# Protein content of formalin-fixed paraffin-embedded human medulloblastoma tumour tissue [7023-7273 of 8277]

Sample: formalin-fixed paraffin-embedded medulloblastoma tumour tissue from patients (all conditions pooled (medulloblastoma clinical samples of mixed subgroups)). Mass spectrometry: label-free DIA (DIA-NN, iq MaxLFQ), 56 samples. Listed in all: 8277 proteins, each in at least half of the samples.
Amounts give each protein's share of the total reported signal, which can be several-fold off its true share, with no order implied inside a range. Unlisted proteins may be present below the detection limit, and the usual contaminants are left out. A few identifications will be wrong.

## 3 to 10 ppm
  ABHD14A Protein ABHD14A
  ACOX2 Peroxisomal acyl-coenzyme A oxidase 2
  ADGRB3 Adhesion G protein-coupled receptor B3
  AGO4 Protein argonaute-4
  ALDH3B1 Aldehyde dehydrogenase family 3 member B1
  ALG13 UDP-N-acetylglucosamine transferase subunit ALG13
  AMN1 Protein AMN1 homolog
  AMOTL2 Angiomotin-like protein 2
  ANKRD49 Ankyrin repeat domain-containing protein 49
  ANTXR1 Anthrax toxin receptor 1
  ANTXR2 Anthrax toxin receptor 2
  AP1AR AP-1 complex-associated regulatory protein
  AP4E1 AP-4 complex subunit epsilon-1
  APOM Apolipoprotein M
  APOOL MICOS complex subunit MIC27
  ARHGAP26 Rho GTPase-activating protein 26
  ARSK Arylsulfatase K
  ASDURF ASNSD1 upstream open reading frame protein
  ATP11C Phospholipid-transporting ATPase IG
  B4GALNT4 N-acetyl-beta-glucosaminyl-glycoprotein 4-beta-N-acetylgalactosaminyltransferase 1
  B9D1 B9 domain-containing protein 1
  BANP Protein BANP
  BAP1 Ubiquitin carboxyl-terminal hydrolase BAP1
  BBX HMG box transcription factor BBX
  BCHE Cholinesterase
  BCL10 B-cell lymphoma/leukemia 10
  BCL11A BCL11 transcription factor A
  BCL2L11 Bcl-2-like protein 11
  BICD1 Protein bicaudal D homolog 1
  BICRAL BRD4-interacting chromatin-remodeling complex-associated protein-like
  BRD7 Bromodomain-containing protein 7
  C14orf93 Uncharacterized protein C14orf93
  C1orf174 UPF0688 protein C1orf174
  C2orf69 Mitochondrial protein C2orf69
  C6orf47 Uncharacterized protein C6orf47
  C7orf25 UPF0415 protein C7orf25
  CAMKMT Calmodulin-lysine N-methyltransferase
  CARD8 Caspase recruitment domain-containing protein 8
  CDC123 Translation initiation factor eIF2 assembly protein
  CDK16 Cyclin-dependent kinase 16
  CDK5RAP2 CDK5 regulatory subunit-associated protein 2
  CDKN2AIPNL CDKN2AIP N-terminal-like protein
  CEACAM6 Cell adhesion molecule CEACAM6
  CEP78 Centrosomal protein of 78 kDa
  CES1P1 Putative inactive carboxylesterase 4
  CES2 Cocaine esterase
  CFAP298 Cilia- and flagella-associated protein 298
  CHAC2 Glutathione-specific gamma-glutamylcyclotransferase 2
  CHST10 Carbohydrate sulfotransferase 10
  CKS1B Cyclin-dependent kinases regulatory subunit 1
  CKS2 Cyclin-dependent kinases regulatory subunit 2
  CMIP C-Maf-inducing protein
  COL7A1 Collagen alpha-1(VII) chain
  COX6A1 Cytochrome c oxidase subunit 6A1, mitochondrial
  CRTC2 CREB-regulated transcription coactivator 2
  CTDSP1 Carboxy-terminal domain RNA polymerase II polypeptide A small phosphatase 1
  CWF19L2 CWF19-like protein 2
  CYP4X1 Cytochrome P450 4X1
  CYTH1 Cytohesin-1
  DACT3 Dapper homolog 3
  DALRD3 DALR anticodon-binding domain-containing protein 3
  DEGS1 Sphingolipid delta(4)-desaturase DES1
  DENND10P1/DENND10 Putative DENN domain-containing protein 10 B
  DENND5A DENN domain-containing protein 5A
  DET1 DET1 homolog
  DLGAP5 Disks large-associated protein 5
  DNAJB12 DnaJ homolog subfamily B member 12
  DPF3 Zinc finger protein DPF3
  EEF2K Eukaryotic elongation factor 2 kinase
  ELL RNA polymerase II elongation factor ELL
  ELP6 Elongator complex protein 6
  ERAP2 Endoplasmic reticulum aminopeptidase 2
  FAT4 Protocadherin Fat 4
  FBP1 Fructose-1,6-bisphosphatase 1
  FRMD5 FERM domain-containing protein 5
  FRS2 Fibroblast growth factor receptor substrate 2
  FYCO1 FYVE and coiled-coil domain-containing protein 1
  GDPD5 Glycerophosphodiester phosphodiesterase domain-containing protein 5
  GEMIN8 Gem-associated protein 8
  GJA1 Gap junction alpha-1 protein
  GMFG Glia maturation factor gamma
  GNPTG N-acetylglucosamine-1-phosphotransferase subunit gamma
  GPRASP1 G-protein coupled receptor-associated sorting protein 1
  GRIA4 Glutamate receptor 4
  GRK6 G protein-coupled receptor kinase 6
  GTF2H3 General transcription factor IIH subunit 3
  HAUS2 HAUS augmin-like complex subunit 2
  HEATR5A HEAT repeat-containing protein 5A
  HLA-DQB1 HLA class II histocompatibility antigen, DQ beta 1 chain
  HMGCR 3-hydroxy-3-methylglutaryl-coenzyme A reductase
  HPR Haptoglobin-related protein
  IFI35 Interferon-induced 35 kDa protein
  IFT22 Intraflagellar transport protein 22 homolog
  IGHG4 Immunoglobulin heavy constant gamma 4
  IGLC7 Immunoglobulin lambda constant 7
  IGLV3-16/IGLV3-10 Immunoglobulin lambda variable 3-16
  IL18 Interleukin-18
  IPO11 Importin-11
  ITGA9 Integrin alpha-9
  ITIH3 Inter-alpha-trypsin inhibitor heavy chain H3
  ITM2B Integral membrane protein 2B
  ITPKB Inositol-trisphosphate 3-kinase B
  KAT6B Histone acetyltransferase KAT6B
  KCTD3 BTB/POZ domain-containing protein KCTD3
  KHNYN Protein KHNYN
  KIAA1217 Sickle tail protein homolog
  KIAA1549L UPF0606 protein KIAA1549L
  KIF13A Kinesin-like protein KIF13A
  KLHL29 Kelch-like protein 29
  KLHL36 Kelch-like protein 36
  KLHL7 Kelch-like protein 7
  LCP2 Lymphocyte cytosolic protein 2
  LMBRD2 G-protein coupled receptor-associated protein LMBRD2
  LOXL1 Lysyl oxidase homolog 1
  LRCH4 Leucine-rich repeat and calponin homology domain-containing protein 4
  LRRC42 Leucine-rich repeat-containing protein 42
  LSP1 Lymphocyte-specific protein 1
  MAN1B1 Endoplasmic reticulum mannosyl-oligosaccharide 1,2-alpha-mannosidase
  MAP7 Ensconsin
  MAPK4 Mitogen-activated protein kinase 4
  MAPKAP1 Target of rapamycin complex 2 subunit MAPKAP1
  MBD4 Methyl-CpG-binding domain protein 4
  MIER3 Mesoderm induction early response protein 3
  MRFAP1 MORF4 family-associated protein 1
  MRM1 rRNA methyltransferase 1, mitochondrial
  MRPL51 Large ribosomal subunit protein mL51
  MSR1 Macrophage scavenger receptor types I and II
  MTG2 Mitochondrial ribosome-associated GTPase 2
  MTHFS 5-formyltetrahydrofolate cyclo-ligase
  MYO9A Unconventional myosin-IXa
  NAA38 N-alpha-acetyltransferase 38, NatC auxiliary subunit
  NANOS1 Nanos homolog 1
  NCF2 Neutrophil cytosol factor 2
  NCF4 Neutrophil cytosol factor 4
  NIPSNAP3B Protein NipSnap homolog 3B
  NRGN Neurogranin
  NRXN2 Neurexin-2
  NSMAF Protein FAN
  NSRP1 Nuclear speckle splicing regulatory protein 1
  NSUN6 tRNA (cytosine(72)-C(5))-methyltransferase NSUN6
  NXPH4 Neurexophilin-4
  PACC1 Proton-activated chloride channel
  PAN3 PAN2-PAN3 deadenylation complex subunit PAN3
  PCDH9 Protocadherin-9
  PCNX3 Pecanex-like protein 3
  PDCD7 Programmed cell death protein 7
  PDRG1 p53 and DNA damage-regulated protein 1
  PELI2 E3 ubiquitin-protein ligase pellino homolog 2
  PIAS4 E3 SUMO-protein ligase PIAS4
  PIK3C2B Phosphatidylinositol 4-phosphate 3-kinase C2 domain-containing subunit beta
  PKIG cAMP-dependent protein kinase inhibitor gamma
  PLCG2 1-phosphatidylinositol 4,5-bisphosphate phosphodiesterase gamma-2
  PLCXD3 PI-PLC X domain-containing protein 3
  PLTP Phospholipid transfer protein
  POC1B POC1 centriolar protein homolog B
  POLE3 DNA polymerase epsilon subunit 3
  POTEKP Putative beta-actin-like protein 3
  POU2F2/POU2F1/POU2F3 POU domain, class 2, transcription factor 2
  PPL Periplakin
  PPP1R35 Protein phosphatase 1 regulatory subunit 35
  PPP1R3E Protein phosphatase 1 regulatory subunit 3E
  PROC Vitamin K-dependent protein C
  PSEN1 Presenilin-1
  PSTPIP2 Proline-serine-threonine phosphatase-interacting protein 2
  PTAR1 Protein prenyltransferase alpha subunit repeat-containing protein 1
  PTS 6-pyruvoyl tetrahydrobiopterin synthase
  PTTG1IP Pituitary tumor-transforming gene 1 protein-interacting protein
  PXYLP1 2-phosphoxylose phosphatase 1
  RAB43 Ras-related protein Rab-43
  REEP3 Receptor expression-enhancing protein 3
  RFXAP Regulatory factor X-associated protein
  RGS10 Regulator of G-protein signaling 10
  RHCE/RHD Blood group Rh(CE) polypeptide
  RIMS2 Regulating synaptic membrane exocytosis protein 2
  RIMS3 Regulating synaptic membrane exocytosis protein 3
  RNASEH1 Ribonuclease H1
  RNASEL 2-5A-dependent ribonuclease
  RNF11 RING finger protein 11
  RNF114 E3 ubiquitin-protein ligase RNF114
  ROBO1 Roundabout homolog 1
  ROR2 Tyrosine-protein kinase transmembrane receptor ROR2
  RPP40 Ribonuclease P protein subunit p40
  RPUSD4 Pseudouridylate synthase RPUSD4, mitochondrial
  RRP36 Ribosomal RNA processing protein 36 homolog
  RTN2 Reticulon-2
  SAP30 Histone deacetylase complex subunit SAP30
  SASH1 SAM and SH3 domain-containing protein 1
  SCN3B Sodium channel regulatory subunit beta-3
  SELENOW Selenoprotein W
  SEMA6D Semaphorin-6D
  SH3D19 SH3 domain-containing protein 19
  SHFL Shiftless antiviral inhibitor of ribosomal frameshifting protein
  SIDT2 SID1 transmembrane family member 2
  SLC4A7 Sodium bicarbonate cotransporter 3
  SLC7A5 Large neutral amino acids transporter small subunit 1
  SMAP Small acidic protein
  SNX14 Sorting nexin-14
  SOS2 Son of sevenless homolog 2
  SP100 Nuclear autoantigen Sp-100
  SPC25 Kinetochore protein Spc25
  SRGAP1 SLIT-ROBO Rho GTPase-activating protein 1
  ST18 Suppression of tumorigenicity 18 protein
  STXBP5L Syntaxin-binding protein 5-like
  TACC3 Transforming acidic coiled-coil-containing protein 3
  TATDN2 3'-5' RNA nuclease TATDN2
  TBC1D25 TBC1 domain family member 25
  TCEA3 Transcription elongation factor A protein 3
  TFAP4 Transcription factor AP-4
  TFB2M Dimethyladenosine transferase 2, mitochondrial
  TFDP1 Transcription factor Dp-1
  THADA tRNA (32-2'-O)-methyltransferase regulator THADA
  THBS3 Thrombospondin-3
  TIMM17B Mitochondrial import inner membrane translocase subunit Tim17-B
  TMEM163 Transmembrane protein 163
  TMEM260 Protein O-mannosyl-transferase TMEM260
  TMEM9B Transmembrane protein 9B
  TOMM5 Mitochondrial import receptor subunit TOM5 homolog
  TSEN54 tRNA-splicing endonuclease subunit Sen54
  TSPAN7 Tetraspanin-7
  TTC39C Tetratricopeptide repeat protein 39C
  TULP3 Tubby-related protein 3
  TUT7 Terminal uridylyltransferase 7
  TXNRD3 Thioredoxin reductase 3
  UBASH3A Ubiquitin-associated and SH3 domain-containing protein A
  UBE3B Ubiquitin-protein ligase E3B
  UIMC1 BRCA1-A complex subunit RAP80
  UNKL Putative E3 ubiquitin-protein ligase UNKL
  USP28 Ubiquitin carboxyl-terminal hydrolase 28
  USP38 Ubiquitin carboxyl-terminal hydrolase 38
  VSIR V-type immunoglobulin domain-containing suppressor of T-cell activation
  WDR25 WD repeat-containing protein 25
  WDR4 tRNA (guanine-N(7)-)-methyltransferase non-catalytic subunit WDR4
  WEE1 Wee1-like protein kinase
  WHR1 Winged helix repair factor 1
  XPA DNA repair protein complementing XP-A cells
  ZBTB38 Zinc finger and BTB domain-containing protein 38
  ZBTB40 Zinc finger and BTB domain-containing protein 40
  ZBTB8OS Protein archease
  ZDHHC20 Palmitoyltransferase ZDHHC20
  ZDHHC6 Palmitoyltransferase ZDHHC6
  ZFP3 Zinc finger protein 3 homolog
  ZFP36L1 mRNA decay activator protein ZFP36L1
  ZFP82 Zinc finger protein 82 homolog
  ZFPM2 Zinc finger protein ZFPM2
  ZNF106 Zinc finger protein 106
  ZNF268 Zinc finger protein 268
  ZNF777 Zinc finger protein 777
  ZNF865 Zinc finger protein 865
  ZNHIT3 Zinc finger HIT domain-containing protein 3
  ZNRF1 E3 ubiquitin-protein ligase ZNRF1
  ZXDC Zinc finger protein ZXDC